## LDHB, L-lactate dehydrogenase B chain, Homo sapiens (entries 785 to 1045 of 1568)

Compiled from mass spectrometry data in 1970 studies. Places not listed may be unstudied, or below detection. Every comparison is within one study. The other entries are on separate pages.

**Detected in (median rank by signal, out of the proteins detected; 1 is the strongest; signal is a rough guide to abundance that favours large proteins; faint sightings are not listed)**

  pancreatic islets [#310 of 4700 (3 studies, 160 to 530)]
  sonicate fluid [#200 of 1900 (2 studies, 130 to 260)]
  sputum [#140 of 960 (5 studies, 97 to 290)]
  pancreatic tumor stroma [#200 of 1900 (1 study)]
  proximal colon [#180 of 1600 (1 study)]
  NCI-H929 cells [#420 of 8500 (1 study)]
  esophagus [#240 of 2800 (6 studies, 110 to 400)]
  bronchoalveolar lavage fluid [#200 of 1800 (5 studies, 110 to 330)]
  esophageal epithelium [#230 of 2500 (1 study)]
  breast cell lines [#230 of 2300 (1 study)]
  decidua [#200 of 1900 (1 study)]
  alveoli [#180 of 1400 (1 study)]
  placental villi [#270 of 3200 (1 study)]
  uterine fluid [#230 of 2400 (1 study)]
  epiretinal membrane [#160 of 1200 (1 study)]
  myospheres [#240 of 2500 (1 study)]
  peripheral blood mononuclear cells [#370 of 5900 (5 studies, 21 to 580)]
  oral squamous cell carcinoma tissue [#200 of 1700 (1 study)]
  exhaled breath condensate (Homo sapiens with Mycobacterium tuberculosis) [#76 of 240 (1 study)]
  semen [#170 of 1300 (2 studies, 130 to 220)]
  cartilage [#120 of 620 (1 study)]
  neural retina [#140 of 810 (1 study)]
  Tig120 fibroblasts [#300 of 3500 (1 study)]
  carotid atherosclerotic plaque [#280 of 3000 (2 studies, 260 to 290)]
  breast [#240 of 2300 (6 studies, 77 to 420)]
  urothelial tumoroids [#320 of 3800 (1 study)]
  Huh7 cells (Homo sapiens with Severe acute respiratory syndrome coronavirus 2) [#340 of 4200 (1 study)]
  NUGC-4 cells [#250 of 2300 (1 study)]
  jejunal mucosa [#430 of 6400 (1 study)]
  bile [#240 of 2000 (2 studies, 200 to 280)]
  HaCaT cells (Homo sapiens with Human alphaherpesvirus 1) [#410 of 5800 (1 study)]
  K029A cells [#440 of 6600 (1 study)]
  aortic valve [#330 of 3800 (1 study)]
  wound fluid [#150 of 750 (1 study)]
  HFE145 cells [#260 of 2400 (1 study)]
  drain fluid [#210 of 1500 (1 study)]
  type 1 skeletal muscle fibers [#240 of 1900 (1 study)]
  oral squamous cell carcinoma [#370 of 4600 (1 study)]
  nasopharyngeal swab (Homo sapiens with Severe acute respiratory syndrome coronavirus 2) [#56 of 100 (1 study)]
  dermal interstitial fluid [#200 of 1300 (1 study)]
  skin tumor [#330 of 3500 (2 studies, 130 to 540)]
  tear fluid [#280 of 2400 (7 studies, 220 to 380)]
  epidermis [#250 of 1900 (3 studies, 140 to 1700)]
  gastric tumor tissue [#220 of 1500 (1 study)]
  HSC-6 cells [#330 of 3200 (1 study)]
  ocular surface [#230 of 1600 (1 study)]
  abdominal aorta [#140 of 600 (1 study)]
  infected red blood cells (Plasmodium falciparum with Homo sapiens) [#260 of 1900 (1 study)]
  brain capillary [#120 of 390 (1 study)]
  breast lobules [#180 of 900 (1 study)]
  organotypic epidermis [#480 of 6700 (1 study)]
  pancreatic stroma [#270 of 2000 (1 study)]
  1411H cells [#270 of 2100 (1 study)]
  gingival epithelial cells [#200 of 1100 (1 study)]
  metastatic pancreatic ductal adenocarcinoma tumor [#510 of 7000 (1 study)]
  sweat [#180 of 920 (2 studies, 180 to 190)]
  intracellular in epithelial cells (Pseudomonas aeruginosa with Homo sapiens) [#400 of 4200 (1 study)]
  cerebrospinal fluid [#160 of 680 (32 studies, middle half 140 to 210)]
  urine [#180 of 910 (12 studies, middle half 140 to 250)]
  muscle-tendon tissue [#340 of 3000 (1 study)]
  sural nerve [#190 of 920 (1 study)]
  epidermal keratinocytes [#340 of 2900 (3 studies, 120 to 350)]
  spleen [#360 of 3200 (1 study)]
  chorionic villi [#220 of 1100 (2 studies, 130 to 300)]
  skin [#320 of 2400 (14 studies, middle half 260 to 430)]
  fibroblasts (Homo sapiens with Murine respirovirus) [#560 of 7300 (1 study)]
  B cells [#350 of 2900 (3 studies, 51 to 1200)]
  carotid artery [#230 of 1200 (2 studies, 120 to 350)]
  CHME3 cells [#420 of 3800 (1 study)]
  Huh7 cells [#610 of 7700 (6 studies, 20 to 4600)]
  dental pulp [#210 of 870 (1 study)]
  skin organoid epidermis [#600 of 7100 (1 study)]
  N/TERT-1 keratinocytes [#600 of 6900 (1 study)]
  jaw bone [#99 of 190 (1 study)]
  hair shaft [#160 of 440 (2 studies, 140 to 170)]
  bronchoalveolar lavage fluid (Homo sapiens with Severe acute respiratory syndrome coronavirus 2) [#210 of 720 (1 study)]
  skeletal muscle fibers [#360 of 2200 (7 studies, 120 to 710)]
  pancreatic tumor epithelium [#430 of 3200 (1 study)]
  follicular fluid [#240 of 980 (1 study)]
  saliva [#210 of 750 (12 studies, middle half 170 to 320)]
  mammary gland [#240 of 950 (1 study)]
  HepG2 cells [#650 of 6700 (11 studies, middle half 390 to 2800)]
  lung fibroblasts on scaffold [#160 of 390 (1 study)]
  umbilical artery [#180 of 500 (1 study)]
  RERF-LC-KJ cells [#460 of 3300 (1 study)]
  ileum [#480 of 3500 (1 study)]
  pleura [#620 of 5500 (1 study)]
  liver microtissues [#300 of 1300 (1 study)]
  uterosacral ligament [#250 of 870 (1 study)]
  HFF cells infected with parasites (Toxoplasma gondii with Homo sapiens) [#540 of 4000 (1 study)]
  gingival crevicular fluid [#260 of 880 (1 study)]
  sperm [#440 of 2600 (9 studies, middle half 390 to 640)]
  SCC-25 cells [#500 of 3300 (1 study)]
  outer annulus fibrosus [#350 of 1500 (1 study)]
  dermis [#440 of 2300 (3 studies, 270 to 1300)]
  iPSC-derived cardioids [#630 of 4600 (1 study)]
  BT-474 cells [#720 of 5800 (4 studies, 150 to 1200)]
  gingiva [#360 of 1400 (1 study)]
  kidney perfusate [#170 of 310 (1 study)]
  terminal ileum [#380 of 1500 (1 study)]
  intracranial artery [#200 of 420 (1 study)]
  medulla-derived Silk-Ovarioids [#240 of 580 (1 study)]
  RT-112 cells [#500 of 2600 (2 studies, 81 to 930)]
  liver spheroids [#780 of 5900 (1 study)]
  cervix [#220 of 460 (1 study)]
  vertebral bone [#200 of 360 (1 study)]
  saliva (microbial community with Homo sapiens) [#350 of 1100 (1 study)]
  inner annulus fibrosus [#330 of 970 (1 study)]
  arterial media [#270 of 670 (1 study)]
  blood serum [#230 of 460 (7 studies, 190 to 510)]
  HK-2 cells [#750 of 4600 (2 studies, 110 to 1400)]
  jejunal enterocytes [#900 of 6200 (1 study)]
  NP/inner annulus fibrosus [#360 of 990 (1 study)]
  liver [#780 of 4700 (20 studies, middle half 520 to 1100)]
  blood plasma [#260 of 520 (21 studies, middle half 230 to 300)]
  aqueous humor [#320 of 780 (5 studies, 270 to 570)]
  kidney stone [#240 of 400 (1 study)]
  SU-DIPGXIII cells [#620 of 2600 (1 study)]
  cortex-derived Silk-Ovarioids [#290 of 580 (1 study)]
  inner limiting membrane [#320 of 670 (1 study)]
  MIA PaCa-2 cells [#1100 of 6800 (3 studies, 690 to 3800)]
  fibroblasts (Homo sapiens with Human betaherpesvirus 5) [#1100 of 6900 (1 study)]
  HBLAK cells [#650 of 2400 (1 study)]
  tear fluid and conjunctival cells [#440 of 1100 (1 study)]
  bile duct [#710 of 2800 (2 studies, 150 to 1300)]
  duodenum [#490 of 1300 (2 studies, 340 to 640)]
  stratum corneum [#830 of 3500 (1 study)]
  vitreous humor [#340 of 560 (1 study)]
  BT-20 cells [#980 of 4000 (1 study)]
  amnion [#720 of 2100 (1 study)]
  nucleus pulposus [#460 of 830 (1 study)]
  MCF-7 cells [#1000 of 3700 (14 studies, middle half 360 to 1400)]
  T47D cells [#1200 of 4300 (4 studies, 96 to 1500)]
  germinal vesicle oocytes [#1500 of 6000 (1 study)]
  intestine [#960 of 2400 (2 studies, 300 to 1600)]
  type 2 skeletal muscle fibers [#870 of 1900 (1 study)]
  TT cells [#1900 of 8100 (1 study)]
  2-cell embryo [#1700 of 6100 (1 study)]
  primary hepatocytes [#1700 of 5400 (2 studies, 1500 to 1900)]
  pheochromocytoma cells [#1500 of 3600 (1 study)]
  pancreatic ductal adenocarcinoma xenograft (Homo sapiens with Mus musculus) [#1300 of 2800 (1 study)]
  hepatocytes [#1700 of 3400 (6 studies, 1300 to 2000)]
  hepatocyte spheroids [#1700 of 3200 (3 studies, 1400 to 1900)]
  HepaRG cells [#1400 of 2200 (1 study)]
  NCI-H660 cells [#3100 of 9500 (1 study)]
  MCF7 and T47D cells [#2900 of 7400 (1 study)]
  PSN1 cells [#5600 of 8900 (1 study)]

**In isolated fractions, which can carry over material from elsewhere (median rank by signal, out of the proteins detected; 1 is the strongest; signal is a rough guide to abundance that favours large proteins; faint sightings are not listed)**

  P493-6 cells, membranes [#4 of 2700 (1 study)]
  RT4 cells, amyloid fraction [#3 of 1300 (1 study)]
  LS1034 cells, culture medium [#8 of 5700 (1 study)]
  HEK293F cells, cytosol [#7 of 2900 (1 study)]
  HEK293F cells, cytoplasm [#11 of 5700 (1 study)]
  HEK293 cells, soluble fraction [#11 of 4300 (1 study)]
  T128 cells, cell surface [#9 of 2800 (1 study)]
  induced pluripotent stem cells, culture medium [#7 of 1600 (1 study)]
  neuroblastoma tumoroids, culture medium [#7 of 1200 (1 study)]
  SW480 cells, culture medium [#15 of 5100 (1 study)]
  RKO cells, culture medium [#11 of 2200 (1 study)]
  retina, lysis buffer extract [#16 of 4400 (1 study)]
  A549 cells, culture medium [#13 of 2900 (2 studies, 8 to 18)]
  HEK293 cells, cytosol [#12 of 2200 (2 studies, 10 to 13)]
  BEAS-2B cells, cytoplasm [#16 of 3800 (1 study)]
  THP-1 cells, culture medium [#12 of 2000 (1 study)]
  kidney organoids, cellular fraction [#18 of 4100 (1 study)]
  tumoroids, culture medium [#8 of 760 (1 study)]
  HCT116 cells, culture medium [#15 of 2500 (1 study)]
  MEG-01 cells, secretome [#15 of 2300 (1 study)]
  lung cancer cell lines, culture medium [#20 of 4100 (1 study)]
  apoptotic bodies, extracellular vesicles [#16 of 2200 (1 study)]
  brain microvascular endothelial cells, culture medium [#14 of 1700 (1 study)]
  IMR-90 cells, soluble fraction [#29 of 7100 (1 study)]
  JEG-3 cells, extracellular vesicles (Homo sapiens with Zika virus) [#14 of 1600 (1 study)]
  pancreatic cells, culture medium [#7 of 370 (1 study)]
  hippocampus, lysis buffer extract [#25 of 4300 (1 study)]
  brain, total lysate [#13 of 1100 (1 study)]
  U2OS cells, mitochondria-enriched membranes [#25 of 3900 (1 study)]
  DiFi cells, supermeres [#14 of 1100 (2 studies, 7 to 21)]
  Brodmann area 39 cortex, sarkosyl-insoluble fraction [#15 of 1200 (1 study)]
  Man-13 embryonic stem cells, culture medium [#21 of 2300 (1 study)]
  C-33 A cells, cytoplasm [#21 of 2300 (1 study)]
  Caco-2 cells, culture medium [#20 of 2000 (1 study)]
  cerebral organoids, culture medium [#4 of 79 (1 study)]
  frontal cortex, high-speed pellet [#16 of 1100 (1 study)]
  prefrontal cortex, large extracellular vesicles [#16 of 1100 (1 study)]
  substantia nigra, neuromelanin granules [#21 of 1800 (1 study)]
  colorectal cancer cell lines, culture medium [#32 of 4100 (1 study)]
  iPSC-derived motor neurons, synaptosomes [#30 of 3300 (1 study)]
  THP-1 macrophages, culture medium [#18 of 1200 (3 studies, 7 to 69)]
  retina, RIPA buffer extract [#39 of 4600 (1 study)]
  PLB-985 cells, extracellular vesicles (Homo sapiens with Aspergillus fumigatus) [#23 of 1500 (1 study)]
  glomerulus, cellular fraction [#29 of 2300 (1 study)]
  PLB-985 cells, extracellular vesicles [#24 of 1500 (1 study)]
  BLaER1 cells, chromatin [#43 of 4800 (1 study)]
  HD-MB03 cells, nucleus [#29 of 2200 (1 study)]
  intestinal organoids, culture medium [#6 of 92 (1 study)]
  brain, extracellular vesicles [#31 of 2400 (2 studies, 21 to 41)]
  U937 cells, culture medium [#29 of 2100 (1 study)]
  frontal cortex, aggregate-depleted supernatant [#25 of 1500 (1 study)]
  NB-EBC1 cells, plasma membrane [#46 of 5000 (1 study)]
  LAPC-4 cells, extracellular vesicles [#53 of 5600 (1 study)]
  glioblastoma cells, culture medium [#34 of 2300 (2 studies, 2 to 66)]
  MDA-MB-231 cells, cytosol [#47 of 4200 (1 study)]
  PANC-1 cells, culture medium [#39 of 2800 (1 study)]
  fetal cortex cerebroids, cellular CHAPS-soluble fraction [#39 of 2700 (1 study)]
  JEG-3 cells, extracellular vesicles [#31 of 1600 (1 study)]
  HEK293 cells, culture medium [#34 of 1900 (2 studies, 9 to 58)]
  hippocampus, RIPA buffer extract [#50 of 4200 (1 study)]
  HUVEC, culture medium [#44 of 3100 (1 study)]
  white matter, extracellular vesicles [#48 of 3500 (1 study)]
  kidney organoids, extracellular matrix [#49 of 3500 (1 study)]
  1411H cells, culture medium [#26 of 990 (1 study)]
  HIPEC cells, extracellular vesicles (Homo sapiens with Human betaherpesvirus 5) [#40 of 2300 (1 study)]
  3D bone model, culture medium [#40 of 2300 (1 study)]
  16HBE14o- cells, microvesicles (Homo sapiens with Mycobacteroides abscessus) [#58 of 4500 (1 study)]
  spinal cord, synaptoneurosomes [#64 of 5500 (1 study)]
  foreskin fibroblasts, cytoplasm [#71 of 5900 (1 study)]
  HIPEC cells, extracellular vesicles [#45 of 2200 (1 study)]
  NCI-H2081 cells, culture medium [#37 of 1400 (1 study)]
  pancreatic ductal adenocarcinoma cells, secretome [#57 of 3100 (1 study)]
  cerebral cortex, synaptoneurosomes [#76 of 5400 (1 study)]
  HEK293T cells, FUS droplets [#51 of 2400 (1 study)]
  blood, depleted of abundant proteins [#28 of 710 (1 study)]
  placenta, culture medium [#20 of 360 (1 study)]
  HS-5 cells, culture medium [#46 of 1900 (1 study)]
  H1703 cells, culture medium [#35 of 1100 (1 study)]
  A431 cells, culture medium [#36 of 1100 (1 study)]
  Ewing sarcoma xenograft tumors, plasma membrane (Homo sapiens with Mus musculus) [#46 of 1800 (1 study)]
  C91/PL cells, virions (Homo sapiens with Human T-lymphotropic virus 1) [#49 of 2100 (1 study)]
  H1650 cells, culture medium [#29 of 730 (1 study)]
  HEK293T cells, microsomes [#87 of 6400 (1 study)]
  LNCaP cells, extracellular vesicles [#68 of 3800 (1 study)]
  lung, soluble fraction [#54 of 2300 (1 study)]
  prostate cancer cells, culture medium [#68 of 3600 (2 studies, 49 to 87)]
  U2OS cells, mitochondrial membranes [#70 of 3600 (1 study)]
  K562 cells, NP-40-soluble fraction [#86 of 5400 (1 study)]
  NLF cells, plasma membrane [#78 of 4300 (1 study)]
  HCT116 cells, cytoplasm [#66 of 3000 (2 studies, 21 to 110)]
  SW1573 cells, culture medium [#38 of 970 (1 study)]
  IMR-5 cells, plasma membrane [#82 of 4500 (1 study)]
  myotubes, culture medium [#61 of 2500 (1 study)]
  fibroblasts, cytosol [#97 of 6100 (1 study)]
  fibroblasts, cytosol (Homo sapiens with Murine respirovirus) [#96 of 5900 (1 study)]
  umbilical vein endothelial cells, mitochondria (Homo sapiens with Acinetobacter baumannii) [#64 of 2600 (1 study)]
  Expi293F cells, extracellular vesicles [#68 of 2900 (1 study)]
  bronchial epithelial cells, mucus [#81 of 4000 (1 study)]
  spinal microtissues, culture medium [#38 of 830 (1 study)]
  HPDE H6c7 cells, culture medium [#30 of 510 (1 study)]
  iPSC-derived cardiomyocytes, culture medium [#54 of 1500 (1 study)]
  A549 cells, cytosol [#20 of 210 (1 study)]
  DiFi cells, extracellular nanoparticles [#50 of 1300 (1 study)]
  nasal epithelial cells, mucus [#88 of 4000 (1 study)]
  OMM2.5 cells, extracellular vesicles [#56 of 1600 (1 study)]
  endometrial stromal cells, culture medium [#35 of 620 (1 study)]
  activated naive B cells, cytoplasm [#34 of 560 (1 study)]
  pancreatic stellate cells, culture medium [#67 of 2100 (1 study)]
  A549 cells, cytosol (Homo sapiens with Influenza A virus) [#23 of 240 (1 study)]
  WI-26 fibroblasts, culture medium [#66 of 2000 (1 study)]
  breast cancer bone metastatic cells, Dact1 condensates [#49 of 1100 (1 study)]
  MOLM-14 cells, extracellular vesicles [#81 of 2800 (1 study)]
  MHCCLM3 cells, extracellular vesicles [#59 of 1500 (1 study)]
  HL-60 cells, culture medium [#16 of 110 (1 study)]